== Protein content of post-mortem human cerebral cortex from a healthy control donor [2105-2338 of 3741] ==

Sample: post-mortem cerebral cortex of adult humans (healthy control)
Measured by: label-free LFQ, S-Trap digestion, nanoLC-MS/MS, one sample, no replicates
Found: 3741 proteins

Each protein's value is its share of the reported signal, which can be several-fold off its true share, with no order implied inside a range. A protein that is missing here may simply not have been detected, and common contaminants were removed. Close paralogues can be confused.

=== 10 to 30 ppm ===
gene name	accession	protein
ABCD3	P28288	ATP-binding cassette sub-family D member 3
ABCF1	Q8NE71	ATP-binding cassette sub-family F member 1
ABHD12	Q8N2K0	Lysophosphatidylserine lipase ABHD12
ACSF3	Q4G176	Malonate--CoA ligase ACSF3, mitochondrial
ADPRS	Q9NX46	ADP-ribosylhydrolase ARH3
AIP	O00170	AH receptor-interacting protein
ARFGEF2	Q9Y6D5	Brefeldin A-inhibited guanine nucleotide-exchange protein 2
ARHGEF11	O15085	Rho guanine nucleotide exchange factor 11
ARL8A	Q96BM9	ADP-ribosylation factor-like protein 8A
ARPC5	O15511	Actin-related protein 2/3 complex subunit 5
ARSA	P15289	Arylsulfatase A
ATG3	Q9NT62	Ubiquitin-like-conjugating enzyme ATG3
ATP9A	O75110	Probable phospholipid-transporting ATPase IIA
BCAS3	Q9H6U6	BCAS3 microtubule associated cell migration factor
BCL2L13	Q9BXK5	Bcl-2-like protein 13
BCS1L	Q9Y276	Mitochondrial chaperone BCS1
BPGM	P07738	Bisphosphoglycerate mutase
C1QBP	Q07021	Complement component 1 Q subcomponent-binding protein, mitochondrial
C2CD5	Q86YS7	C2 domain-containing protein 5
CAB39L	Q9H9S4	Calcium-binding protein 39-like
CACNA1A	O00555	Voltage-dependent P/Q-type calcium channel subunit alpha-1A
CACNB4	O00305	Voltage-dependent L-type calcium channel subunit beta-4
CACNG8	Q8WXS5	Voltage-dependent calcium channel gamma-8 subunit
CAMSAP3	Q9P1Y5	Calmodulin-regulated spectrin-associated protein 3
CARNS1	A5YM72	Carnosine synthase 1
CAV1	Q03135	Caveolin-1
CAVIN1	Q6NZI2	Caveolae-associated protein 1
CCDC47	Q96A33	PAT complex subunit CCDC47
CCDC92	Q53HC0	Coiled-coil domain-containing protein 92
CDIPT	O14735	CDP-diacylglycerol--inositol 3-phosphatidyltransferase
CHDH	Q8NE62	Choline dehydrogenase, mitochondrial
CHID1	Q9BWS9	Chitinase domain-containing protein 1
CHMP1A	Q9HD42	Charged multivesicular body protein 1a
CHMP3	Q9Y3E7	Charged multivesicular body protein 3
CHRM1	P11229	Muscarinic acetylcholine receptor M1
CLDND1	Q9NY35	Claudin domain-containing protein 1
CLPB	Q9H078	Mitochondrial disaggregase
CMTR1	Q8N1G2	Cap-specific mRNA (nucleoside-2'-O-)-methyltransferase 1
COL1A2	P08123	Collagen alpha-2(I) chain
COL6A1	P12109	Collagen alpha-1(VI) chain
COMT	P21964	Catechol O-methyltransferase
COPE	O14579	Coatomer subunit epsilon
COQ6	Q9Y2Z9	Ubiquinone biosynthesis monooxygenase COQ6, mitochondrial
CTPS1	P17812	CTP synthase 1
CXADR	P78310	Coxsackievirus and adenovirus receptor
CYB5R2	Q6BCY4	NADH-cytochrome b5 reductase 2
CZIB	Q9NWV4	CXXC motif containing zinc binding protein
DAGLA	Q9Y4D2	Diacylglycerol lipase-alpha
DDX19A/DDX19B	Q9NUU7	ATP-dependent RNA helicase DDX19A
DHRS7	Q9Y394	Dehydrogenase/reductase SDR family member 7
DHX30	Q7L2E3	ATP-dependent RNA helicase DHX30
DLGAP4	Q9Y2H0	Disks large-associated protein 4
DNAJB11	Q9UBS4	DnaJ homolog subfamily B member 11
DPY19L1	Q2PZI1	Protein C-mannosyl-transferase DPY19L1
ECI2	O75521	Enoyl-CoA delta isomerase 2
EFR3B	Q9Y2G0	Protein EFR3 homolog B
EIF3D	O15371	Eukaryotic translation initiation factor 3 subunit D
EIF5B	O60841	Eukaryotic translation initiation factor 5B
EIF6	P56537	Eukaryotic translation initiation factor 6
EML2	O95834	Echinoderm microtubule-associated protein-like 2
EVL	Q9UI08	Ena/VASP-like protein
EXOC2	Q96KP1	Exocyst complex component 2
FAM136A	Q96C01	Protein FAM136A
FARP1	Q9Y4F1	FERM, ARHGEF and pleckstrin domain-containing protein 1
FBL	P22087	rRNA 2'-O-methyltransferase fibrillarin
FBLL1	A6NHQ2	RNA 2'-O-methyltransferase FBLL1
FHIT	P49789	Bis(5'-adenosyl)-triphosphatase
FNBP1	Q96RU3	Formin-binding protein 1
FNTA	P49354	Protein farnesyltransferase/geranylgeranyltransferase type-1 subunit alpha
FRRS1L	Q9P0K9	DOMON domain-containing protein FRRS1L
FYN	P06241	Tyrosine-protein kinase Fyn
GAA	P10253	Lysosomal alpha-glucosidase
GALK1	P51570	Galactokinase
GART	P22102	Trifunctional purine biosynthetic protein adenosine-3
GCA	P28676	Grancalcin
GFRA2	O00451	GDNF family receptor alpha-2
GNAI3	P08754	Guanine nucleotide-binding protein G(i) subunit alpha-3
GNG5	P63218	Guanine nucleotide-binding protein G(I)/G(S)/G(O) subunit gamma-5
GOLGA7	Q7Z5G4	Golgin subfamily A member 7
GRIA4	P48058	Glutamate receptor 4
GTF2I	P78347	General transcription factor II-I
GYS1	P13807	Glycogen [starch] synthase, muscle
HABP4	Q5JVS0	Intracellular hyaluronan-binding protein 4
HERC4	Q5GLZ8	Probable E3 ubiquitin-protein ligase HERC4
HHATL	Q9HCP6	Protein-cysteine N-palmitoyltransferase HHAT-like protein
HMGCS1	Q01581	Hydroxymethylglutaryl-CoA synthase, cytoplasmic
HSD17B8	Q92506	(3R)-3-hydroxyacyl-CoA dehydrogenase
ICA1	Q05084	Islet cell autoantigen 1
IGLON5	A6NGN9	IgLON family member 5
ILVBL	A1L0T0	2-hydroxyacyl-CoA lyase 2
JAM3	Q9BX67	Junctional adhesion molecule C
KCNIP4	Q6PIL6	Kv channel-interacting protein 4
KCNMA1	Q12791	Calcium-activated potassium channel subunit alpha-1
KIF5A	Q12840	Kinesin heavy chain isoform 5A
KPNA4	O00629	Importin subunit alpha-3
L2HGDH	Q9H9P8	L-2-hydroxyglutarate dehydrogenase, mitochondrial
LAMTOR1	Q6IAA8	Ragulator complex protein LAMTOR1
LMAN2	Q12907	Vesicular integral-membrane protein VIP36
LMO7	Q8WWI1	LIM domain only protein 7
LNPK	Q9C0E8	Endoplasmic reticulum junction formation protein lunapark
LRRC59	Q96AG4	Leucine-rich repeat-containing protein 59
LYPLA1	O75608	Acyl-protein thioesterase 1
M6PR	P20645	Cation-dependent mannose-6-phosphate receptor
MAGOH/MAGOHB	P61326	Protein mago nashi homolog
MAIP1	Q8WWC4	m-AAA protease-interacting protein 1, mitochondrial
MANF	P55145	Mesencephalic astrocyte-derived neurotrophic factor
MAP7D2	Q96T17	MAP7 domain-containing protein 2
MARCHF5	Q9NX47	E3 ubiquitin-protein ligase MARCHF5
MCU	Q8NE86	Calcium uniporter protein, mitochondrial
MESD	Q14696	LRP chaperone MESD
METAP2	P50579	Methionine aminopeptidase 2
MIA3	Q5JRA6	Transport and Golgi organization protein 1 homolog
MICAL3	Q7RTP6	[F-actin]-monooxygenase MICAL3
MICU3	Q86XE3	Calcium uptake protein 3, mitochondrial
MLEC	Q14165	Malectin
MOB4	Q9Y3A3	MOB-like protein phocein
MRPL15	Q9P015	Large ribosomal subunit protein uL15m
MTMR2	Q13614	Phosphatidylinositol-3,5-bisphosphate 3-phosphatase MTMR2
MTX3	Q5HYI7	Metaxin-3
NAE1	Q13564	NEDD8-activating enzyme E1 regulatory subunit
NAT8L	Q8N9F0	N-acetylaspartate synthetase
NCLN	Q969V3	BOS complex subunit NCLN
NIF3L1	Q9GZT8	NIF3-like protein 1
NLN	Q9BYT8	Neurolysin, mitochondrial
NOP56	O00567	Nucleolar protein 56
NRBP1	Q9UHY1	Nuclear receptor-binding protein
NRBP2	Q9NSY0	Nuclear receptor-binding protein 2
NT5C2	P49902	Cytosolic purine 5'-nucleotidase
NT5DC3	Q86UY8	5'-nucleotidase domain-containing protein 3
NTRK3	Q16288	NT-3 growth factor receptor
OSTF1	Q92882	Osteoclast-stimulating factor 1
PCDH9	Q9HC56	Protocadherin-9
PDCD10	Q9BUL8	Programmed cell death protein 10
PDE1C	Q14123	Dual specificity calcium/calmodulin-dependent 3',5'-cyclic nucleotide phosphodiesterase 1C
PDPK1/PDPK2P	O15530	3-phosphoinositide-dependent protein kinase 1
PFDN6	O15212	Prefoldin subunit 6
PGM2	Q96G03	Phosphopentomutase
PICK1	Q9NRD5	PRKCA-binding protein
PITPNM1	O00562	Membrane-associated phosphatidylinositol transfer protein 1
PLAA	Q9Y263	Phospholipase A-2-activating protein
PNPLA6	Q8IY17	Patatin-like phospholipase domain-containing protein 6
PNPT1	Q8TCS8	Polyribonucleotide nucleotidyltransferase 1, mitochondrial
PPP1CC	P36873	Serine/threonine-protein phosphatase PP1-gamma catalytic subunit
PPP1R9A	Q9ULJ8	Neurabin-1
PPP2R2D	Q66LE6	Serine/threonine-protein phosphatase 2A 55 kDa regulatory subunit B delta isoform
PRDX4	Q13162	Peroxiredoxin-4
PRKAR1B	P31321	cAMP-dependent protein kinase type I-beta regulatory subunit
PRMT1	Q99873	Protein arginine N-methyltransferase 1
PRR36	Q9H6K5	Proline-rich protein 36
PSMB2	P49721	Proteasome subunit beta type-2
PSMD5	Q16401	26S proteasome non-ATPase regulatory subunit 5
PTMS	P20962	Parathymosin
QKI	Q96PU8	KH domain-containing RNA-binding protein QKI
QPRT	Q15274	Nicotinate-nucleotide pyrophosphorylase [carboxylating]
RAB24	Q969Q5	Ras-related protein Rab-24
RAB2B	Q8WUD1	Ras-related protein Rab-2B
RAB33A	Q14088	Ras-related protein Rab-33A
RAB39B	Q96DA2	Ras-related protein Rab-39B
RAB3B	P20337	Ras-related protein Rab-3B
RAB8B	Q92930	Ras-related protein Rab-8B
RABGEF1	Q9UJ41	Rab5 GDP/GTP exchange factor
RABGGTA	Q92696	Geranylgeranyl transferase type-2 subunit alpha
RANGAP1	P46060	Ran GTPase-activating protein 1
RASGRF2	O14827	Ras-specific guanine nucleotide-releasing factor 2
REPS2	Q8NFH8	RalBP1-associated Eps domain-containing protein 2
RPA2	P15927	Replication protein A 32 kDa subunit
RPL31	P62899	Large ribosomal subunit protein eL31
SAE1	Q9UBE0	SUMO-activating enzyme subunit 1
SAFB	Q15424	Scaffold attachment factor B1
SAR1B	Q9Y6B6	Small COPII coat GTPase SAR1B
SARNP	P82979	SAP domain-containing ribonucleoprotein
SCAMP3	O14828	Secretory carrier-associated membrane protein 3
SCFD1	Q8WVM8	Sec1 family domain-containing protein 1
SCN1A	P35498	Sodium channel protein type 1 subunit alpha
SEC13	P55735	Protein SEC13 homolog
SEC23A	Q15436	Protein transport protein Sec23A
SEC61B	P60468	Protein transport protein Sec61 subunit beta
SEL1L	Q9UBV2	Protein sel-1 homolog 1
SEMA4D	Q92854	Semaphorin-4D
SERPINB9	P50453	Serpin B9
SH3KBP1	Q96B97	SH3 domain-containing kinase-binding protein 1
SHPK	Q9UHJ6	Sedoheptulokinase
SIAE	Q9HAT2	Sialate O-acetylesterase
SIK3	Q9Y2K2	Serine/threonine-protein kinase SIK3
SIRT5	Q9NXA8	NAD-dependent protein deacylase sirtuin-5, mitochondrial
SLC27A4	Q6P1M0	Long-chain fatty acid transport protein 4
SLC4A1	P02730	Band 3 anion transport protein
SLC4A8	Q2Y0W8	Electroneutral sodium bicarbonate exchanger 1
SLC6A11	P48066	Sodium- and chloride-dependent GABA transporter 3
SMARCC2	Q8TAQ2	SWI/SNF complex subunit SMARCC2
SNTB1	Q13884	Beta-1-syntrophin
SORBS2	O94875	Sorbin and SH3 domain-containing protein 2
SORL1	Q92673	Sortilin-related receptor
SPAG9	O60271	C-Jun-amino-terminal kinase-interacting protein 4
SPRYD4	Q8WW59	SPRY domain-containing protein 4
SRP68	Q9UHB9	Signal recognition particle subunit SRP68
SRRT	Q9BXP5	Serrate RNA effector molecule homolog
SRSF10/SRSF12	O75494	Serine/arginine-rich splicing factor 10
SRSF9	Q13242	Serine/arginine-rich splicing factor 9
STAM	Q92783	Signal transducing adapter molecule 1
STK38L	Q9Y2H1	Serine/threonine-protein kinase 38-like
STK39	Q9UEW8	STE20/SPS1-related proline-alanine-rich protein kinase
STUB1	Q9UNE7	E3 ubiquitin-protein ligase CHIP
STUM	Q69YW2	Protein stum homolog
SUCLG2	Q96I99	Succinate--CoA ligase [GDP-forming] subunit beta, mitochondrial
SUGP2	Q8IX01	SURP and G-patch domain-containing protein 2
SUMO1	P63165	Small ubiquitin-related modifier 1
TACO1	Q9BSH4	Translational activator of cytochrome c oxidase 1
TCERG1	O14776	Transcription elongation regulator 1
TECPR1	Q7Z6L1	Tectonin beta-propeller repeat-containing protein 1
TERF2IP	Q9NYB0	Telomeric repeat-binding factor 2-interacting protein 1
THRAP3	Q9Y2W1	Thyroid hormone receptor-associated protein 3
TIMM10	P62072	Mitochondrial import inner membrane translocase subunit Tim10
TMEM33	P57088	Transmembrane protein 33
TMLHE	Q9NVH6	Trimethyllysine dioxygenase, mitochondrial
TNC	P24821	Tenascin
TOMM20	Q15388	Mitochondrial import receptor subunit TOM20 homolog
TOP2B	Q02880	DNA topoisomerase 2-beta
TPD52L1	Q16890	Tumor protein D53
TRA2B	P62995	Transformer-2 protein homolog beta
TSG101	Q99816	Tumor susceptibility gene 101 protein
TTLL12	Q14166	Tubulin--tyrosine ligase-like protein 12
TUBB2A	Q13885	Tubulin beta-2A chain
TWF1	Q12792	Twinfilin-1
UBE2I	P63279	SUMO-conjugating enzyme UBC9
UFC1	Q9Y3C8	Ubiquitin-fold modifier-conjugating enzyme 1
VPS50	Q96JG6	Syndetin
VPS52	Q8N1B4	Vacuolar protein sorting-associated protein 52 homolog
VPS53	Q5VIR6	Vacuolar protein sorting-associated protein 53 homolog
WASL	O00401	Actin nucleation-promoting factor WASL
WDR77	Q9BQA1	Methylosome protein WDR77
WFS1	O76024	Wolframin
WIPF2	Q8TF74	WAS/WASL-interacting protein family member 2
ZFR	Q96KR1	Zinc finger RNA-binding protein